ZBTB44, Zinc finger and BTB domain-containing protein 44, Homo sapiens [Q8NCP5]

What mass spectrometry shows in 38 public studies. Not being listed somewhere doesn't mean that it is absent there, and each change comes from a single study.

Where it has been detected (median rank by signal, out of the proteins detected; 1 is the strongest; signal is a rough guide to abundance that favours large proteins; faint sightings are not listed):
- blastocyst — no. 770 of 5800 (1 study)
- 2-cell embryo — no. 1100 of 6100 (1 study)
- germinal vesicle oocytes — no. 1200 of 6000 (1 study)
- KBM-7 cells — no. 3600 of 7500 (1 study)
- U937 cells — no. 2800 of 4400 (1 study)
- CD4+ T cells — no. 4200 of 7700 (1 study)
- iPSC-derived cardiomyocytes — no. 5300 of 11000 (1 study)
- mobilized peripheral blood CD34+ cells — no. 5000 of 8300 (1 study)
- leukemic stem/progenitor cells — no. 5000 of 7800 (1 study)
- Jurkat cells — no. 5000 of 7500 (3 studies, 4400 to 5000)
- Flp-In T-REx 293 cells — no. 5200 of 8300 (1 study)
- D283 Med cells — no. 5900 of 9600 (1 study)
- HEK293T cells — no. 5600 of 8500 (3 studies, 4000 to 5700)
- OCI-Ly1 cells — no. 5500 of 7900 (1 study)
- Merkel cell carcinoma xenograft tumor (Homo sapiens with Mus musculus) — no. 6400 of 11000 (1 study)
- HepG2 cells — no. 5700 of 8200 (1 study)

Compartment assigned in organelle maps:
- nucleus — NCI-H1568 cells, NCI-H1975 cells, NCI-H2009 cells, NCI-H727 cells
- nucleus, including speckles — HCC827 cells, NCI-H322 cells

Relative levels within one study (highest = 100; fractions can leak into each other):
- HCC1187 cells 100, HCC1569 cells 67, SK-BR-3 cells 37, HCC70 cells 34, down to LCC2 cells 21
- CAL-51 cells 100, HCC1143 cells 62, T47D cells 59, BT-20 cells 51, down to MCF7 cells 31
- HCC1599 cells 100, HCC1937 cells 94, MDA-MB-453 cells 69, HCC2157 cells 60, down to BT-549 cells 33
- ALL-SIL cells 100, P12-ICHIKAWA cells 92, BE-13 cells 88, MOLT-14 cells 86, down to CCRF-SB cells 29
- fractions of neural stem cells: nucleus 100, whole 34, cytosol 15

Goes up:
- WEHI-092 (10 µM, 6 h) vs DMSO, in human DLD-1 colorectal cancer cells: quantified only in WEHI-092 6 h (n=5)
- WEHI-092 (6 h) vs DMSO, in human DLD-1 colorectal adenocarcinoma cells: quantified only in WEHI-092 6 h (n=5)
- gefitinib-resistant HCC827/GR vs parental HCC827, in human HCC827 lung adenocarcinoma cells: 1.7× (n=3)
- CB039 (24 h) vs DMSO, in human HCT-116 colon cancer cells: 1.5× (n=4)

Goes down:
- embryoid bodies vs iPSCs, in embryoid bodies differentiated from human hi12 iPSCs vs human hi12 induced pluripotent stem cells: 1.6× (n=3)
- auxin-induced UPF1 depletion (15 h) vs DMSO, in human HCT116 cells with auxin-inducible degron-tagged UPF1: 1.6× (n=5)
- hypoxia (1% O2, 1 week) vs normoxia (21% O2), in human HEK293 wild-type cells: 1.7× (n=3)
- iPSC 201B7 vs parental dermal fibroblasts, in human induced pluripotent stem cells 201B7 vs human dermal fibroblasts HDF1388 in culture: 2.3× (n=3)
- day 3 of neuronal differentiation vs undifferentiated iPSCs, in human KOLF2.1J iPSCs differentiated into neurons in culture: 2.9× (n=5)
- E14 (1 µM, 18 h) vs DMSO, in human MM.1S multiple myeloma cells: 1.9× (n=4)
- differentiation for 10 days vs undifferentiated, wild type, in human SH-SY5Y neuroblastoma cells: 1.7× (n=3)

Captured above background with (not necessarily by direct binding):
- wild-type consensus motif bait vs mutated consensus motif bait, in DNA-bait pull-downs from extracts of human acute leukemia cells: quantified only in consensus wild-type (n=4)

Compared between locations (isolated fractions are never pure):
- nucleus vs cytosol, resting cells, in Homo sapiens CD4+ T cells: 4.5× higher (n=3)
- nucleus vs whole cell input, in human neural stem cells: 2.7× higher (n=4)
- nucleus vs cytosol, in human neural stem cells: 5.8× higher (n=4)

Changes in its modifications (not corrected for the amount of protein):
- S161 phosphorylation (Q8NCP5): kinase-dead DYRK1A(K188R)-SFB vs wild-type DYRK1A-SFB overexpression, in human RPE-1 retinal pigment epithelial cells: 1.6× lower (n=4)
- S194 phosphorylation (Q8NCP5): 30 min anti-IgM stimulation vs unstimulated, both with DMSO solvent, in human BL-2 Burkitt lymphoma cells: 1.3× lower (n=2)
- S194 phosphorylation (Q8NCP5): erdafitinib-resistant vs parental, in human JMSU1 bladder cancer cells: 7.3× lower (n=3)
- S194 phosphorylation (Q8NCP5): DYRK1A(WT)-SFB overexpression vs parental, in human RPE-1 retinal pigment epithelial cells: 2.1× lower (n=4)
- S194 phosphorylation (Q8NCP5): kinase-dead DYRK1A(K188R)-SFB vs wild-type DYRK1A-SFB overexpression, in human RPE-1 retinal pigment epithelial cells: 2.1× higher (n=4)